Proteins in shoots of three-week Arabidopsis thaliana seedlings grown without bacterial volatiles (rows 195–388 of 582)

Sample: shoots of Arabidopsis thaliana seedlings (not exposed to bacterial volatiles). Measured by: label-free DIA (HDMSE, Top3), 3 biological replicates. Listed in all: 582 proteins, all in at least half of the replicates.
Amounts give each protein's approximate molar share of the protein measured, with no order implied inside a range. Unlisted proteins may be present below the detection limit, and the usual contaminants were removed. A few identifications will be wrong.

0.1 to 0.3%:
Gene	Name
APA1	Aspartic proteinase A1
At1g24360	3-oxoacyl-[acyl-carrier-protein] reductase, chloroplastic
At1g52510	Alpha/beta-Hydrolases superfamily protein
At1g78850	EP1-like glycoprotein 3
At2g35410	Putative chloroplast RNA binding protein
At3g02730	Thioredoxin F1, chloroplastic
At3g58610	Ketol-acid reductoisomerase, chloroplastic
At4g02530	Thylakoid lumenal 16.5 kDa protein, chloroplastic
At4g22485	Bifunctional inhibitor/lipid-transfer protein/seed storage 2S albumin superfamily protein
At5g66530	Glucose-6-phosphate 1-epimerase
atpF	ATP synthase subunit b, chloroplastic
CBBY	CBBY-like protein
CHLOROPHYLL	Chlorophyll a-b binding protein, chloroplastic
CYFBP	Fructose-1,6-bisphosphatase, cytosolic
CYP19-1	Peptidyl-prolyl cis-trans isomerase CYP19-1
EMB1241	GrpE protein homolog
EMB3147	EMBRYO DEFECTIVE 3147
FBA3	Fructose-bisphosphate aldolase 3, chloroplastic
FBA6	Fructose-bisphosphate aldolase 6, cytosolic
GAPC1	Glyceraldehyde-3-phosphate dehydrogenase GAPC1, cytosolic
GLYR2	Glyoxylate reductase 2
HEME2	Uroporphyrinogen decarboxylase 2, chloroplastic
LEC	Lectin-like protein LEC
LHCA1	Chlorophyll a-b binding protein, chloroplastic
MDAR5	Monodehydroascorbate reductase, chloroplastic/mitochondrial
NDPK2	Nucleoside diphosphate kinase II, chloroplastic
PBF1	Proteasome subunit beta type-1
PPL1	PsbP-like protein 1, chloroplastic
PRXIIF	Peroxiredoxin-2F, mitochondrial
PSAG	Photosystem I reaction center subunit V, chloroplastic
PSRP2	Small ribosomal subunit protein cS22
RABD2C	Ras-related protein RABD2c
RPP2B	Large ribosomal subunit protein P2y
T12E18_90	AT3g54400/T12E18_90
TUBB5	Tubulin beta-5 chain
UGP2	UTP--glucose-1-phosphate uridylyltransferase 2

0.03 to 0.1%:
Gene	Protein
AAT1	Acetyl-CoA acetyltransferase, cytosolic 1
ABCI6	ABC transporter I family member 6, chloroplastic
ACO2	1-aminocyclopropane-1-carboxylate oxidase 2
ACT1	Actin-1
ADK2	Adenosine kinase 2
AGAL3	Alpha-galactosidase 3
ALAAT1	Alanine aminotransferase 1, mitochondrial
ALDH6B2	Aldehyde dehydrogenase 6B2
ALDH7B4	Aldehyde dehydrogenase family 7 member B4
AOC2	Allene oxide cyclase 2, chloroplastic
ARFA1B	ADP-ribosylation factor A1B
ASP5	Aspartate aminotransferase
At1g01800	NAD(P)-binding Rossmann-fold superfamily protein
At1g06690	Uncharacterized oxidoreductase At1g06690, chloroplastic
At1g14345	NAD(P)-linked oxidoreductase superfamily protein
At1g29670	GDSL esterase/lipase At1g29670
At1g30230	Elongation factor 1-delta 1
At1g75280	Isoflavone reductase homolog P3
At2g17340	Damage-control phosphatase At2g17340
At2g20420	Succinate--CoA ligase [ADP-forming] subunit beta, mitochondrial
At2g22230	3-hydroxyacyl-[acyl-carrier-protein] dehydratase
At2g25060	Early nodulin-like protein 1
At2g44920	Thylakoid lumenal 15 kDa protein 1, chloroplastic
At3g15360	Thioredoxin M4, chloroplastic
At3g17020	AT3g17020/K14A17_14
At3g20820	Leucine-rich repeat (LRR) family protein
At3g26450	Major latex protein, putative
At3g49470	Nascent polypeptide-associated complex subunit alpha-like protein 2
At4g10480	Nascent polypeptide-associated complex (NAC), alpha subunit family protein
At4g13200	Uncharacterized protein At4g13200, chloroplastic
At4g22670	FAM10 family protein At4g22670
At5g02240	Uncharacterized protein At5g02240
At5g06060	Tropinone reductase homolog At5g06060
At5g10160	(3R)-hydroxymyristoyl-[acyl carrier protein] dehydratase-like protein
At5g13850	Nascent polypeptide-associated complex subunit alpha-like protein 3
At5g48480	Uncharacterized protein At5g48480
ATPC1	ATP synthase gamma chain 1, chloroplastic
ATX1	Copper transport protein ATX1
AXS2	UDP-D-apiose/UDP-D-xylose synthase 2
BOU	Mitochondrial carnitine/acylcarnitine carrier-like protein
BTR1	Protein BTR1
BXL1	Beta-D-xylosidase 1
CAD4	Cinnamyl alcohol dehydrogenase 4
CAD9	Probable cinnamyl alcohol dehydrogenase 9
CCaP1	Cytosolic calcium-binding protein 1
CCOAOMT1	Caffeoyl-CoA O-methyltransferase 1
CHLI2	Magnesium-chelatase subunit ChlI-2, chloroplastic
CLPP4	ATP-dependent Clp protease proteolytic subunit 4, chloroplastic
CLPR3	ATP-dependent Clp protease proteolytic subunit-related protein 3, chloroplastic
CML27	Probable calcium-binding protein CML27
CP31B	RNA-binding protein CP31B, chloroplastic
CPN60	Chaperonin CPN60, mitochondrial
CPN60B2	Chaperonin 60 subunit beta 2, chloroplastic
CRT1	Calreticulin-1
CRT2	Calreticulin-2
CSP41A	Chloroplast stem-loop binding protein of 41 kDa a, chloroplastic
CYTB5-D	Cytochrome B5 isoform D
CYTB5-E	Cytochrome b5 isoform E
DAPB1	4-hydroxy-tetrahydrodipicolinate reductase 1, chloroplastic
DAPF	Diaminopimelate epimerase, chloroplastic
DGR2	Protein DUF642 L-GALACTONO-1,4-LACTONE-RESPONSIVE GENE 2
DHAD	Dihydroxy-acid dehydratase, chloroplastic
DJ1A	Protein DJ-1 homolog A
E1-BETA-2	Pyruvate dehydrogenase E1 component subunit beta-3, chloroplastic
F26G5_50	At3g44100
FBA4	Fructose-bisphosphate aldolase
FLA10	Fasciclin-like arabinogalactan protein 10
FLA2	Fasciclin-like arabinogalactan protein 2
FSD1	Superoxide dismutase [Fe] 1, chloroplastic
FTSH8	ATP-dependent zinc metalloprotease FTSH 8, chloroplastic
GAPA1	Glyceraldehyde-3-phosphate dehydrogenase GAPA1, chloroplastic
GDPDL3	Glycerophosphodiester phosphodiesterase GDPDL3
GGAT2	Glutamate--glyoxylate aminotransferase 2
GLDP1	Glycine dehydrogenase (decarboxylating) 1, mitochondrial
GLDP2	Glycine dehydrogenase (decarboxylating) 2, mitochondrial
GLL23	Inactive GDSL esterase/lipase-like protein 23
GLN1-3	Glutamine synthetase cytosolic isozyme 1-3
GRF1	14-3-3-like protein GF14 chi
GSTF10	Glutathione S-transferase F10
GSTF9	Glutathione S-transferase F9
GSTL3	Glutathione S-transferase L3
HBP1	At1g17100
HISN1A	ATP phosphoribosyltransferase 1, chloroplastic
HP30-1	Chloroplastic import inner membrane translocase subunit HP30-1
HPR2	Glyoxylate/hydroxypyruvate reductase A HPR2
IMDH3	3-isopropylmalate dehydrogenase 3, chloroplastic
JAL34	Jacalin-related lectin 34
JAL35	Jacalin-related lectin 35
LAP2	Leucine aminopeptidase 2, chloroplastic
LFNR2	Ferredoxin--NADP reductase, leaf isozyme 2, chloroplastic
MDAR1	Monodehydroascorbate reductase 1, peroxisomal
MDAR2	Monodehydroascorbate reductase 2
MDH2	Malate dehydrogenase 2, cytoplasmic
MES2	Methylesterase 2
METK4	S-adenosylmethionine synthase 4
MOJ9.20	Eukaryotic aspartyl protease family protein
MPPalpha1	Probable mitochondrial-processing peptidase subunit alpha-1, mitochondrial
MPPalpha2	Probable mitochondrial-processing peptidase subunit alpha-2, chloroplastic/mitochondrial
MTHFR1	Methylenetetrahydrofolate reductase (NADH) 1
NIT1	Nitrilase 1
NTRA	Thioredoxin reductase
OASC	Cysteine synthase, mitochondrial
OMT1	Flavone 3'-O-methyltransferase 1
PAA1	Proteasome subunit alpha type-6-A
PAC1	Proteasome subunit alpha type-4-A
PAF1	Proteasome subunit alpha type-1-A
PBA1	Proteasome subunit beta type-6
PBE1	Proteasome subunit beta type-5-A
PDIL1-1	Protein disulfide isomerase-like 1-1
PER12	Peroxidase 12
PER32	Peroxidase 32
PER34	Peroxidase 34
PER71	Peroxidase 71
petB	Cytochrome b6
PGD3	6-phosphogluconate dehydrogenase, decarboxylating 3, chloroplastic
PGDH1	D-3-phosphoglycerate dehydrogenase 1, chloroplastic
PGI1	Glucose-6-phosphate isomerase 1, chloroplastic
PLAT1	PLAT domain-containing protein 1
PLAT2	PLAT domain-containing protein 2
PPA6	Soluble inorganic pyrophosphatase 6, chloroplastic
PPD6	PsbP domain-containing protein 6, chloroplastic
PSAH1	Photosystem I reaction center subunit VI-1, chloroplastic
PSBQ1	Oxygen-evolving enhancer protein 3-1, chloroplastic
PSBS	Photosystem II 22 kDa protein, chloroplastic
PTAC16	Protein PLASTID TRANSCRIPTIONALLY ACTIVE 16, chloroplastic
RGP1	UDP-arabinopyranose mutase 1
RPN10	26S proteasome non-ATPase regulatory subunit 4 homolog
RPP2A	Large ribosomal subunit protein P2z
RPS12C	Small ribosomal subunit protein eS12y
RPS27A	Small ribosomal subunit protein eS27z
SAL1	3'(2'),5'-bisphosphate nucleotidase 1
SBP1	Selenium-binding protein 1
SBP2	Selenium-binding protein 2
SBT1.4	Subtilisin-like protease SBT1.4
SFGH	S-formylglutathione hydrolase
sks5	AT1G76160 protein
SSU1	3-isopropylmalate dehydratase small subunit 1
SVL2	SHV3-like 2
THFS	Formate--tetrahydrofolate ligase
TIC40	Protein TIC 40, chloroplastic
TIC62	Protein TIC 62, chloroplastic
TL17	Thylakoid lumenal 17.4 kDa protein, chloroplastic
TS1	Threonine synthase 1, chloroplastic
TSA1	Tryptophan synthase alpha chain, chloroplastic
TUBB4	Tubulin beta-4 chain
TUBB6	Tubulin beta-6 chain
TUBB7	Tubulin beta-7 chain
TUBB9	Tubulin beta-9 chain
UBQ8	Polyubiquitin 8
UGD2	UDP-glucose 6-dehydrogenase 2
UGP1	UTP--glucose-1-phosphate uridylyltransferase 1
UVR8	Ultraviolet-B receptor UVR8
VHA-B2	V-type proton ATPase subunit B2
VHA-C	V-type proton ATPase subunit C
WIN1	Acetylornithine aminotransferase, chloroplastic/mitochondrial
XTH4	Xyloglucan endotransglucosylase/hydrolase
XYL1	Alpha-xylosidase 1
XYL4	Beta-D-xylosidase 4